SH2 domain-containing adapter protein E (SHE) in Homo sapiens

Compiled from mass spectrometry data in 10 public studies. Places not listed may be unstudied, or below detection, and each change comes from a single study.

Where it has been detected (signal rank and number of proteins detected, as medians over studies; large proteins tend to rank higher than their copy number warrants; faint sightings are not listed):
dermal microvascular endothelial cells	no. 2500 of 6500 (1 study)
kidney endothelial cells	no. 3700 of 8500 (1 study)
lung endothelial cells	no. 3800 of 8500 (1 study)
cardiac endothelial cells	no. 3800 of 8400 (1 study)
liver endothelial cells	no. 3800 of 8400 (1 study)
endothelial colony forming cells	no. 3900 of 8300 (1 study)
brain endothelial cells	no. 4200 of 8500 (1 study)
aortic endothelial cells	no. 4300 of 8600 (1 study)
blood outgrowth endothelial cells	no. 4700 of 8300 (1 study)
HUVEC	no. 5200 of 8900 (2 studies, 4200 to 6300)
Merkel cell carcinoma xenograft tumor (Homo sapiens with Mus musculus)	no. 5900 of 11000 (1 study)
COR-L24 cells	no. 5400 of 8500 (1 study)

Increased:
human umbilical vein endothelial cells (HUVEC) cultured under flow or static conditions | laminar shear stress vs static | 1.6× (n=4)

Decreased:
early-stage non-small cell lung cancer tumours | squamous cell carcinoma vs adenocarcinoma | 1.6× (n=32)
early-stage non-small cell lung cancer tumours | large cell carcinoma vs adenocarcinoma | 1.5× (n=22)
early-stage non-small cell lung cancer tumours | large cell neuroendocrine carcinoma vs adenocarcinoma | 1.5× (n=10)

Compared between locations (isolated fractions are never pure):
Homo sapiens | immortalized HCMEC/D3 cells vs primary HBMVEC | 9.8× lower (n=3)

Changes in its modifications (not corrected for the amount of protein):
S341 phosphorylation (Q5VZ18): human coronary artery endothelial cells in culture | VEGFA (5 min) vs untreated | 3× higher (n=4)
S341 phosphorylation (Q5VZ18): human ML-1 cells | 10% serum (10 min) vs untreated | 2.3× higher (n=4)